Oryctolagus cuniculus G1SYA5 S-formylglutathione hydrolase

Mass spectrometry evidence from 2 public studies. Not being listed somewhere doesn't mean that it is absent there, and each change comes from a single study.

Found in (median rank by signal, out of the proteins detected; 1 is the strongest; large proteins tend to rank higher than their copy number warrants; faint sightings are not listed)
heart left ventricle — rank 390 of 4300 (1 study)
liver — rank 320 of 1100 (1 study)
liver (Oryctolagus cuniculus with Rabbit haemorrhagic disease virus) — rank 360 of 1200 (1 study)